# Homo sapiens PLEKHM2 – Pleckstrin homology domain-containing family M member 2

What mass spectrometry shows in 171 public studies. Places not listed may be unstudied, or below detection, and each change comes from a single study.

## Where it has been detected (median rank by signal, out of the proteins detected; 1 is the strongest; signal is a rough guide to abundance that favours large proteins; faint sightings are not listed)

  ARPE-19 cells — #2600 of 8300 (1 study)
  K029A cells — #2400 of 6600 (1 study)
  cultured breast cell line — #2500 of 6900 (1 study)
  myotubes — #2100 of 4800 (1 study)
  skeletal muscle fibers — #1800 of 3200 (1 study)
  fibroblasts (Homo sapiens with Human betaherpesvirus 5) — #2600 of 6900 (1 study)
  MRC-5 cells (Homo sapiens with Simian adenovirus Y25 with Severe acute respiratory syndrome coronavirus 2) — #2600 of 5900 (1 study)
  MRC-5 cells — #2700 of 5900 (1 study)
  iPSC-derived macrophages — #3000 of 7200 (2 studies, 1500 to 4600)
  mesenchymal stem cells — #2900 of 6800 (1 study)
  synovial membrane — #3100 of 7000 (1 study)
  iPSC-derived neural cells — #3400 of 8300 (1 study)
  Ewing sarcoma cells — #3300 of 7300 (1 study)
  organotypic epidermis — #3200 of 6700 (1 study)
  D283 Med cells — #3800 of 9600 (1 study)
  1BR3-hTERT cells — #3400 of 7400 (1 study)
  osteoblasts — #3400 of 7100 (1 study)
  fibroblasts — #3300 of 6800 (1 study)
  testis — #3100 of 5700 (1 study)
  valve interstitial cells — #3500 of 7600 (1 study)
  iPSC-derived retinal pigment epithelium — #3600 of 7600 (1 study)
  meibomian gland carcinoma cells — #2500 of 3800 (1 study)
  foreskin fibroblasts — #3500 of 7200 (1 study)
  dermal microvascular endothelial cells — #3300 of 6500 (1 study)
  tumor — #3300 of 6200 (1 study)
  HFFF-TERT fibroblasts (Homo sapiens with Human betaherpesvirus 5) — #3700 of 7800 (1 study)
  bone marrow mesenchymal stem cells — #3500 of 7100 (1 study)
  THP-1 macrophages — #3600 of 7100 (1 study)
  SK-MEL-28 cells — #4400 of 11000 (1 study)
  OCI-AML2 cells — #2800 of 4400 (1 study)
  monocyte-derived macrophages — #3300 of 5800 (2 studies, 3000 to 3500)
  embryonic stem cells — #4200 of 9300 (2 studies, 4000 to 4300)
  pleura — #3200 of 5500 (1 study)
  glioblastoma cells — #4000 of 8700 (2 studies, 3300 to 4700)
  Hs 578T cells — #3200 of 5500 (1 study)
  dermal fibroblasts — #3300 of 5900 (3 studies, 3300 to 4200)
  mesangial cells — #3600 of 6800 (1 study)
  THP-1 macrophages (Homo sapiens with Vaccinia virus) — #3700 of 7200 (1 study)
  differentiated neural progenitor cells — #3400 of 5900 (1 study)
  pancreas — #3500 of 6400 (1 study)
  pancreatic tumor — #4000 of 8200 (2 studies, 3200 to 4700)
  urothelial cells — #3900 of 7500 (1 study)
  HUVEC — #4300 of 8900 (2 studies, 3200 to 5300)
  urothelial cells (Homo sapiens with BK polyomavirus) — #4000 of 7500 (1 study)
  MM.1S cells — #4200 of 8300 (1 study)
  Ishikawa cells — #3800 of 6800 (1 study)
  kidney tubular epithelial cells — #4400 of 9200 (1 study)
  1321N1 cells — #4800 of 11000 (1 study)
  iPSC-derived microglia — #3700 of 6500 (1 study)
  hTERT RPE-1 cells — #4100 of 7800 (2 studies, 3100 to 5100)
  HEK293T cells — #4300 of 8600 (5 studies, 3100 to 6900)
  LM2 cells — #4100 of 7400 (1 study)
  Jurkat cells — #4400 of 8400 (3 studies, 2600 to 5600)
  microglia — #4100 of 7200 (1 study)
  lentoid bodies — #4500 of 8700 (1 study)
  osteosarcoma cells — #4100 of 7100 (1 study)
  giant cell tumor of bone cells — #4000 of 7000 (1 study)
  HFFF2 cells (Homo sapiens with Human betaherpesvirus 5) — #4000 of 6800 (1 study)
  HFFF2 cells — #4000 of 6700 (1 study)
  HEK293 cells — #4500 of 8200 (7 studies, 4100 to 5800)
  SH-SY5Y cells — #4700 of 8700 (7 studies, 3600 to 5600)
  GAMG cells — #4200 of 7000 (2 studies, 3400 to 5000)
  LS180 cells — #5200 of 11000 (1 study)
  interventricular septum — #3700 of 5400 (1 study)
  SaOS-2 cells — #4200 of 7000 (1 study)
  U2OS cells — #4600 of 8000 (4 studies, 3900 to 6000)
  CA1 region of hippocampus — #3700 of 5300 (1 study)
  bronchial epithelial cells (Homo sapiens with Severe acute respiratory syndrome-related coronavirus) — #3800 of 5400 (1 study)
  bronchial epithelial cells — #3800 of 5500 (1 study)
  HT-1080 cells — #4700 of 8500 (2 studies, 4000 to 5400)
  OCI-Ly1 cells — #4500 of 7900 (1 study)
  SUM159PT cells — #4100 of 6400 (1 study)
  granulosa cells — #3900 of 5700 (1 study)
  BT-549 cells — #4400 of 7200 (2 studies, 4200 to 4600)
  pericytes — #4200 of 6500 (1 study)
  prefrontal cortex — #4800 of 8500 (1 study)
  pancreatic neuroendocrine neoplasm — #4400 of 7000 (1 study)
  iPSC-derived neuronal cells — #4600 of 7600 (1 study)
  hepatic stellate cells — #4200 of 6400 (1 study)
  retinal pigment epithelium — #4400 of 7100 (1 study)
  blood outgrowth endothelial cells — #4800 of 8300 (1 study)
  lung endothelial cells — #4900 of 8500 (1 study)
  cerebral organoids — #4600 of 7700 (2 studies, 4300 to 4900)
  RKO cells — #4500 of 7200 (2 studies, 4300 to 4700)
  induced neurons — #4700 of 7800 (2 studies, 3800 to 5600)
  U-87 MG cells — #4700 of 7900 (2 studies, 4200 to 5200)
  GSC456 glioblastoma stem cells — #4500 of 7000 (1 study)
  KBM-7 cells — #4700 of 7500 (1 study)
  renal proximal tubular epithelial cells — #4700 of 7500 (1 study)
  aortic endothelial cells — #5000 of 8600 (1 study)
  WM239A cells — #4600 of 7200 (1 study)
  kidney endothelial cells — #5000 of 8500 (1 study)
  pericytes (Homo sapiens with Severe acute respiratory syndrome coronavirus 2) — #4400 of 6500 (1 study)
  MIA PaCa-2 cells — #4400 of 6500 (2 studies, 4200 to 4600)
  pericytes (Homo sapiens with Human immunodeficiency virus 1 with Severe acute respiratory syndrome coronavirus 2) — #4400 of 6500 (1 study)
  renal proximal tubular epithelial cells (Homo sapiens with BK polyomavirus) — #4700 of 7500 (1 study)
  cancer cell lines — #4700 of 7300 (1 study)
  K562 cells — #5000 of 8100 (3 studies, 1900 to 5100)
  embryoid bodies — #4700 of 7200 (1 study)
  Huh7 cells — #5800 of 11000 (1 study)
  kidney — #4500 of 6400 (1 study)
  cholangiocytes — #4800 of 7500 (1 study)
  liver endothelial cells — #5100 of 8400 (1 study)
  iPSC-derived cardiomyocytes — #5900 of 11000 (1 study)
  Flp-In 293 cells — #4900 of 7700 (1 study)
  HCT116 cells — #5000 of 7800 (5 studies, 4100 to 6000)
  DAOY cells — #4700 of 7000 (1 study)
  pancreatic islets — #4700 of 6900 (1 study)
  brain endothelial cells — #5300 of 8500 (1 study)
  liver sinusoidal endothelial cells — #4700 of 6800 (1 study)
  induced pluripotent stem cells — #5000 of 7500 (2 studies, 4800 to 5100)
  U937 cells — #4900 of 7300 (1 study)
  neural stem cells — #5300 of 8400 (2 studies, 4200 to 6300)
  RC-K8 cells — #5100 of 7800 (1 study)
  SW480 cells — #4800 of 6900 (1 study)
  iPSC-derived cardiac cells — #4800 of 6800 (1 study)
  endothelial colony forming cells — #5300 of 8300 (1 study)
  cardiac endothelial cells — #5300 of 8400 (1 study)
  lung — #5700 of 9800 (2 studies, 5400 to 6100)
  VCaP cells — #4900 of 7100 (1 study)
  NALM-6 cells — #5300 of 8100 (1 study)
  melanoma cells — #5000 of 7400 (1 study)
  A2780 cells — #5000 of 7300 (1 study)
  lymphoma cell lines — #5700 of 9100 (1 study)
  PC-3 cells — #5700 of 9000 (1 study)
  MCF7 cells — #5600 of 8400 (4 studies, 4300 to 5700)
  HMC3 cells — #5600 of 8200 (1 study)
  A431 cells — #5500 of 7900 (1 study)
  MDA-MB-468 cells — #6400 of 11000 (1 study)
  NCI-H929 cells — #5700 of 8500 (1 study)
  MEL202 R625G-DEG cells — #5500 of 7900 (1 study)
  BT-20 cells — #5600 of 8100 (1 study)
  SK-MEL-2 cells — #5600 of 8000 (1 study)
  LPS141 cells — #5800 of 8200 (1 study)
  JJN-3 cells — #5900 of 8400 (1 study)
  Merkel cell carcinoma xenograft tumor (Homo sapiens with Mus musculus) — #6700 of 11000 (1 study)
  SNU-C5 cells (Homo sapiens with Escherichia coli) — #6300 of 9100 (1 study)
  MDA-MB-231 cells — #6300 of 9300 (3 studies, 3700 to 6500)

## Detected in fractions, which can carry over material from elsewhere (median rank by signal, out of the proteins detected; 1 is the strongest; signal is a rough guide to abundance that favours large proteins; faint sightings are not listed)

  K562 cells, lysosomes — #900 of 3700 (1 study)

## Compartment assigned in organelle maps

  cytosol — SGBS preadipocytes, iNeurons
  nucleosol (UniProt gives cytoplasm and lysosome) — NCI-H322 cells

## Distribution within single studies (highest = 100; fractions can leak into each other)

  foreskin fibroblasts 100, embryoid bodies 50, induced pluripotent stem cells 46
  RPE1 cells 100, U2OS cells 60, HCT116 cells 59, HEK293T cells 43

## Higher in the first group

  6 Gy irradiation (48 h) vs untreated, in PBRM1 knockout cells [human 1BR3-hTERT immortalized fibroblasts]: 1.4-fold (n=2)
  cortical organoids (IDMA medium) vs undifferentiated iPSCs [10-week cortical organoids differentiated from human induced pluripotent stem cells vs human induced pluripotent stem cells (UCLiOO017-A-1 line)]: quantified only in IDMA organoid (n=3)
  cortical organoids (BrainPhys medium) vs undifferentiated iPSCs [10-week cortical organoids differentiated from human induced pluripotent stem cells vs human induced pluripotent stem cells (UCLiOO017-A-1 line)]: quantified only in BrainPhys organoid (n=3)
  replicative senescent vs proliferative [NP-40-soluble fraction of human IMR90 lung fibroblasts]: 1.6-fold (n=4)
  replicative senescent vs proliferative [total lysate of human IMR90 lung fibroblasts]: 1.5-fold (n=4)
  Ngn2-induced neurons (18 days) vs hiPSCs [human hiPSC-derived Ngn2-induced neurons vs human hiPSCs]: 18-fold (n=2)
  day 8 vs day 0 of neuronal differentiation [H9 human embryonic stem cells differentiating into induced neurons by NGN2 induction]: 1.4-fold (n=2)
  day 10 vs day 0 of neuronal differentiation [H9 human embryonic stem cells differentiating into induced neurons by NGN2 induction]: 1.9-fold (n=2)
  day 12 vs day 0 of neuronal differentiation [H9 human embryonic stem cells differentiating into induced neurons by NGN2 induction]: 2.4-fold (n=2)
  passage 0 vs day 17 of differentiation [human induced pluripotent stem cells differentiated into keratinocytes in culture]: 1.7-fold (n=5)
  day 3 of neuronal differentiation vs undifferentiated iPSCs [human KOLF2.1J iPSCs differentiated into neurons in culture]: 1.6-fold (n=5)
  differentiation day 3 (72 h) vs proliferating myoblasts (day -1) [immortalized human KM155C25 skeletal muscle satellite cells]: 1.3-fold (n=3)
  differentiation day 4 (96 h) vs proliferating myoblasts (day -1) [immortalized human KM155C25 skeletal muscle satellite cells]: 1.4-fold (n=3)
  MALAT1 knockdown vs negative control [human LM3 hepatocellular carcinoma cells]: quantified only in MALAT1 knockdown (n=3)
  5 uM brequinar (24 h) vs DMSO [human PaTu-8902 pancreatic cancer cells]: 1.4-fold (n=3)
  5 uM brequinar (24 h) vs DMSO [human PaTu-8988T pancreatic cancer cells]: 1.4-fold (n=3)
  day 3 vs day 0 of neuronal induction, 2D culture [human ReNcell neural stem cells differentiated into neurons]: 1.3-fold (n=2)
  day 8 vs day 0 of neuronal induction, 2D culture [human ReNcell neural stem cells differentiated into neurons]: 1.4-fold (n=2)
  day 18 vs day 0 of neuronal induction, 2D culture [human ReNcell neural stem cells differentiated into neurons]: 1.5-fold (n=2)
  palbociclib alone (enlarged) vs palbociclib plus Torin1 for 6 days [human RPE1 cells arrested in G1 with palbociclib]: 1.3-fold (n=3)
  CTCF degradation by IAA (48 h) vs untreated [human SEM B-cell acute lymphoblastic leukemia cells carrying an auxin-inducible degron on CTCF]: 1.3-fold (n=3)
  heterozygous USP7 knockout vs wild type, undifferentiated [human SH-SY5Y neuroblastoma cells]: 1.8-fold (n=3)
  differentiated vs undifferentiated, wild type [human SH-SY5Y neuroblastoma cells]: 1.7-fold (n=3)
  aging vs control [human WI-38 fibroblast cells]: 1.5-fold

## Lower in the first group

  EBV infection (14 days) vs uninfected [primary B cells isolated from human peripheral blood and cultured]: 1.3-fold (n=3)
  chronic heat stress 39 °C for 1 day vs 37 °C, wild type [human HEK293T cells]: 2.4-fold (n=3)
  chronic heat stress 39 °C for 1 day vs 37 °C, Hsp90α knockout [human HEK293T cells]: 1.6-fold (n=3)
  DMAG-17 (3 days) vs untreated [proliferative early-passage human IMR90 lung fibroblasts]: 1.9-fold (n=3)
  iPSC 201B7 vs parental dermal fibroblasts [human induced pluripotent stem cells 201B7 vs human dermal fibroblasts HDF1388 in culture]: 3-fold (n=3)
  day 60 vs day 5 of maturation, wild type [human iPSC-derived cardiomyocytes]: 5.2-fold (n=3)
  day 13 of differentiation vs day 0 iPSCs [human Ff-I01 iPSCs differentiated into hepatocyte-like cells in 2D culture]: 2.1-fold (n=3)
  day 17 of differentiation vs day 0 iPSCs [human Ff-I01 iPSCs differentiated into hepatocyte-like cells in 2D culture]: 2.6-fold (n=2)
  day 21 of differentiation vs day 0 iPSCs [human Ff-I01 iPSCs differentiated into hepatocyte-like cells in 2D culture]: 2.4-fold (n=3)
  chronic BRAF-inhibitor resistant vs parental, both DMSO-treated [human K029A melanoma cells]: 2.6-fold (n=3)
  ATP6V1E1 knockdown vs non-targeting control [lysosomes isolated by Lyso-IP from human K562 CRISPRi cells (total lysosomal extract)]: 1.7-fold (n=3)
  LNCaP prostate cancer cells vs benign RWPE-1 cells, both in MEM [human LNCaP prostate cancer cells vs human RWPE-1 benign prostate epithelial cells]: 1.6-fold (n=3)
  day 10 vs day 1 of differentiation, with IGF1 [primary human myotubes differentiated in culture from skeletal muscle myoblasts in serum-free medium]: 1.6-fold (n=4)
  temozolomide for 6 days vs untreated [human U251 glioblastoma cells under continuous temozolomide treatment]: 1.6-fold (n=5)

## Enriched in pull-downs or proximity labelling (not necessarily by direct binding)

  TurboID-TMEM192 vs cytosolic TurboID-NES, both after starvation and replenishment [streptavidin pull-downs of biotinylated proteins from human Flp-In T-REx 293 cells expressing TurboID fusions]: quantified only in TMEM192 replenished (n=3)
  lysosomal APEX2 (LAMP1) vs cytosolic APEX2 (NES) [streptavidin pull-downs of APEX2-biotinylated proteins from human HEK293T cells]: 3.4-fold (n=3)
  late endosome/lysosome APEX2 (LAMTOR1) vs cytosolic APEX2 (NES) [streptavidin pull-downs of APEX2-biotinylated proteins from human HEK293T cells]: 2.9-fold (n=3)
  wild-type ZFP36L1-APEX2 pull-down vs GFP-APEX2 control [streptavidin pull-downs of APEX2-labelled proteins from human HEK293T cells expressing APEX2 fusion constructs]: 2.6-fold (n=3)

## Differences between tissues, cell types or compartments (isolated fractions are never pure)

  fibroblasts vs iPSCs [Homo sapiens]: 2.1-fold higher (n=3)
  foreskin fibroblasts vs HS980 embryonic stem cells [Homo sapiens]: 1.5-fold higher (n=3)

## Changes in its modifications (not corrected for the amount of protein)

  S253 phosphorylation (Q8IWE5): 30 min anti-IgM stimulation vs unstimulated, both with DMSO solvent [human BL-2 Burkitt lymphoma cells]: 1.6-fold higher (n=2)
  S264 phosphorylation (Q8IWE5): 30 min anti-IgM stimulation vs unstimulated, both with DMSO solvent [human BL-2 Burkitt lymphoma cells]: 1.3-fold higher (n=2)
  S264 phosphorylation (Q8IWE5): MRTX1257 (24 h) vs DMSO [human NCI-H358 lung cancer cells]: 1.5-fold lower (n=4)
  S264 phosphorylation (Q8IWE5): MRTX1257 (24 h) vs DMSO [human SW837 colorectal cancer cells]: 1.4-fold lower (n=4)
  S334 phosphorylation (Q8IWE5): copanlisib plus subasumstat (24 h) vs vehicle control (24 h) [human pancreatic ductal adenocarcinoma cells]: 1.9-fold lower (n=3)
  S334 phosphorylation (Q8IWE5): DYRK1A(WT)-SFB overexpression vs parental [human RPE-1 retinal pigment epithelial cells]: 1.6-fold lower (n=4)
  S334 phosphorylation (Q8IWE5): kinase-dead DYRK1A(K188R)-SFB vs wild-type DYRK1A-SFB overexpression [human RPE-1 retinal pigment epithelial cells]: 2.1-fold higher (n=4)
  S441 phosphorylation (Q8IWE5): 10% serum (10 min) vs untreated [human HaCaT cells]: 1.8-fold lower (n=4)
  S532 phosphorylation (Q8IWE5): 10% serum (10 min) vs untreated [human ML-1 cells]: 2.5-fold higher (n=4)
  S559 phosphorylation (Q8IWE5): monkeypox virus infection (24 h) vs mock [human foreskin fibroblast HFF-1 cells]: 2-fold lower (n=5)
  T439 phosphorylation (Q8IWE5): differentiated adipocytes (solvent) vs preadipocytes [differentiated human SGBS adipocytes at day 12 vs human SGBS preadipocytes]: 2.3-fold higher (n=4)